**Lipids of epididymal white adipose tissue from young male C57BL/6J mice (positive-ion mode)**

Epididymal fat pads, the main visceral white adipose depot in male mice, were taken from 8-week-old male C57BL/6J mice kept on standard chow. The tissue was homogenised in isopropanol and analysed by reversed-phase LC-MS in positive-ion mode. This mode best detects triacylglycerols, diacylglycerols, phosphatidylcholines, sphingomyelins, lysophospholipids and acylcarnitines. The samples form the young reference group of a study of ageing across mouse organs.

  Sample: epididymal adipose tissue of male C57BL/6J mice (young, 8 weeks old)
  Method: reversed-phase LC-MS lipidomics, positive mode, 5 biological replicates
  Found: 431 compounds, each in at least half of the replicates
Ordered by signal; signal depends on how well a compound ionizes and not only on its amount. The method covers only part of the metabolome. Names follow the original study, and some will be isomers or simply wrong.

SM 18:1;O2/24:1; PC 36:2; TG 54:5; PC 36:1; TG 54:6; TG 54:4; TG 52:4; TG 52:3; PC 34:2.
DG 36:3; SM 18:1;O2/24:0; TG 52:2; TG 52:5; TG 54:3; SM 18:1;O2/16:0; DG 34:2; SM 18:1;O2/22:0; PC 36:3.
TG 50:3; PC 34:1; SM with a 23:0 acyl chain; TG 50:2; DG 36:4; SM with a 24:2 acyl chain; SM with a 16:1 acyl chain; DG 34:1; DG 36:2.
TG 50:4; TG 54:7; PC 32:0; SM 18:1;O2/20:0; PC 38:3; PC 36:4; TG 50:1; PC 38:6; TG 56:4.
SM with a 23:1 acyl chain; TG 56:8; TG 54:2; DG 34:3; TG 52:6; PC 37:2; TG 48:3; TG 48:2; PC 38:4.
PC 32:1; SM 18:1;O2/18:0; SM 18:1;O2/22:1; PC 34:0; TG 56:5; TG 56:7; PC 38:5; PC 34:3; PC 38:2.
DG 32:0; DG 38:3; DG 32:1; SM 16:0;O2; TG 56:3; TG 50:5; SM with a 21:0 acyl chain; TG 58:9; PC 40:6.
TG 48:4; LPC 16:0; TG 52:1; DG 32:2; DG 36:1; TG 56:9; TG 58:10; TG 54:8; PC 35:2.
TG 48:1; PC 36:5; LPC 18:0; SM 18:1;O2/18:1; TG 58:8; TG 53:3; DG 38:2; DG 36:5; PC 32:2.
DG 38:6; PC 40:8; TG 53:4; PC O-34:1 or Coenzyme Q8; TG 51:4; TG 52:7; TG 51:3; SM with a 15:0 acyl chain; LPC 18:2.
SM with a 25:0 acyl chain; TG 53:2; DG 35:2; PC 37:1; TG 53:5; TG 51:2; TG 55:3; DG 38:4; PC 38:7.
TG 58:4; DG 34:0; DG 40:7; TG 58:7; TG 50:6; PC 40:5; TG 55:4; SM 18:1;O2/14:0; DG 38:5.
PC 38:1; TG 58:5; PC 30:0; SM 18:1;O2/20:1; PC 40:4; PC 35:1; SM with a 19:0 acyl chain; TG 51:5; MG 16:0.
TG 56:2; SM with a 17:0 acyl chain; SM with a 25:1 acyl chain; DG 30:2; Cholesterol; DG 35:3; LPC 18:1; PC 40:7; DG 34:4.
DG 40:3; PC O-36:5; MG 18:1; TG 58:11; PC O-34:0; DG 37:2; PC 33:2; SM 22:0;O2; PC O-36:4.
CAR 16:0; CAR 18:1; TG 58:3; PC 35:3; DG 35:1; DG 30:1; TG 53:6; DG 33:2; TG 51:1.
DG 38:7; PC O-38:6; TG 55:7; PC 31:0; SM 18:0;O2; PC 36:0; TG 58:6; SM 20:0;O2; PC O-32:0.
TG 55:2; DG 40:6; PC 37:3; DG 30:0; PC 35:0; TG 55:5; PC 34:4; TG 56:10; PC 44:2.
PC 40:3; PC 42:2; SM 18:1;O2/26:0; PC 42:10; PC 30:1; TG 57:9; LPC 20:4; GA1 24:0; DG 32:3.
PC 40:2; TG 60:8; TG 57:8; DG 37:3; TG 54:1; PC O-36:1; PC 39:4; PC O-38:4; MG 18:2.
Coenzyme Q10; SM with a 18:2 acyl chain; PC 37:4; TG 60:12; PC 42:6; TG 55:6; PC O-38:7; DG 33:1; SM with a 21:1 acyl chain.
TG 60:9; TG 55:8; MG 18:0; TG 53:1; GA1 24:1; CAR 18:0; PC 39:3; PC 42:5; DG 38:1.
PC 42:1; PC O-34:3; SM 18:1;O2/26:1; TG 57:4; PC 33:0; PC 44:6; TG 51:6; LPC 22:6; TG 54:9.
SM with a 24:3 acyl chain; DG 40:2; CAR 18:2; PC O-36:0; TG 56:6; TG 60:10; TG 57:3; PC 40:1; PC 32:3.
PC 33:1; PC O-38:5; TG 48:0; TG 52:8; CAR 14:0; DG 37:1; SM with a 25:2 acyl chain; DG 34:5; TG 60:7.
PC 38:8; PC 42:9; DG 40:5; TG 57:7; PC 42:3; PC 42:4; DG 40:4; SM with a 22:2 acyl chain; PC 34:5.
TG 58:2; TG 60:5; SM with a 14:1 acyl chain; LPC 17:0; SM with a 19:1 acyl chain; SM with a 26:2 acyl chain; LPC 20:0; SM with a 23:2 acyl chain; PC 37:5.
CAR 16:1; PC 40:9; PC O-36:2; TG 56:1; SM with a 17:1 acyl chain; TG 53:10; Coenzyme Q6 or LPC 24:0; DG 36:6; TG 60:4.
DG 33:3; TG 62:13; TG 60:3; LPC 19:0; PC 39:6; PC O-34:2; TG 57:6; TG 50:7; DG 26:0.
PC 42:11; DG 42:2; TG 57:5; CAR 20:1; PC 38:0; DG 42:8; DG 28:0; PC O-40:6; DG 28:1.
PC 31:2; DG 42:7; PC 44:7; PC O-36:6; TG 60:11; PC 44:1; PC 31:1; LPC 16:1; DG 42:6.
DG 32:4; DG 31:0; DG 24:1; PC 37:0; DG 31:1; PC 40:0; DG 39:2; TG 59:4; PC O-36:3.
LPC 22:0; DG 33:0; PC O-34:5; MG 17:0; DG 42:3: seen in 3 of 5; PC 42:8; TG 60:13; DG 31:2; PC O-34:4.
TG 57:2; LPC 20:1; TG 56:11; SM 14:0;O2; PC 42:7; PC 44:11: seen in 4 of 5; PC O-38:0; MG 16:1; CAR 17:0.
TG 62:14; TG 62:8; DG 39:3; LPC O-16:0; TG 59:7; DG O-38:6; TG 60:6; DG 35:0; PC O-40:7: seen in 3 of 5.
DG 26:1; PC O-38:2; LPC 22:1; TG 59:8; MG 22:6; CAR 16:0;O; LPC 20:3; CAR 14:1; TG 55:1.
SM 21:0;O2; MG 20:1; TG 59:3; CAR 12:0; PC 44:12; CAR 18:1;O; CAR 20:4; Coenzyme Q9; PC O-36:7.
LPC 20:5; TG 58:12; SM 17:0;O2; TG 62:7: seen in 4 of 5; TG 59:6; MG 20:4; LPC 23:0; LPC 24:1; SM with a 15:1 acyl chain.
SM 15:0;O2; DG 37:4; LPC 21:0; CAR 16:2; CAR 15:0; PC 37:6; LPC 14:0; DG 24:0; DG 42:1: seen in 3 of 5.
CAR 20:2; LPC 21:1; PC 42:0; LPC 25:0; CAR 19:0; CAR 20:0; MG 20:2: seen in 4 of 5; DG 39:4: seen in 4 of 5; CAR 20:5.
DG 29:0; MG 19:1: seen in 4 of 5; PC 39:7; TG 58:1; DG 29:1; MG 22:5; CAR 18:3; LPC O-18:1; CAR 14:0;O.
LPC 23:1; LPC O-20:0; MG O-18:1; CAR 5:0; CAR 17:1; DG O-34:2: seen in 4 of 5; CAR 18:2;O; DG O-34:1: seen in 3 of 5; CAR 20:3.
CAR 6:0; LPC 20:2; DG 44:8; CAR 16:1;O; DG 42:4: seen in 3 of 5; TG 59:2; LPC 22:5; Sphinganine; MG 18:3.
CAR 14:2; TG 62:15: seen in 4 of 5; DG O-38:7; CAR 14:1;O; PC 30:2; TG 57:1; PC 32:4; CAR 18:0;O; LPC 19:1.
CAR 19:1; LPC 17:1; MG 19:0; MG 17:1; CAR 8:0; LPC 18:3; Sphinganine 1-phosphate; CAR 13:0; CAR 14:2;O.
CAR 12:0;O; CAR 22:6 or Coenzyme Q4; MG O-18:0; LPC 24:4; CAR 20:1;O; MG 22:4: seen in 4 of 5; CAR 10:0;O; CAR 10:1; CAR 16:2;O.
MG 21:1: seen in 3 of 5; CAR 15:1; CAR 22:4; LPC 24:6: seen in 4 of 5; MG O-18:2: seen in 4 of 5; MG 21:0; CAR 12:1; CAR 13:1; CAR 8:0;OH.
MG O-18:3; CAR 8:1; LPC O-18:2; CAR 20:2;O; CAR 7:1: seen in 4 of 5; CAR 12:1;O; CAR 9:1; DG O-36:2: seen in 3 of 5.

Triacylglycerols whose total chain lengths of 52 and 54 carbons point to oleate- and linoleate-rich acyl chains, such as TG 54:5 and TG 52:4, sit near the top alongside phosphatidylcholines and very-long-chain sphingomyelins. Signal in positive mode depends strongly on how readily each class ionises, so the order across classes does not reflect true amounts. Choline lipids respond well, while cholesterol responds poorly and ranks low.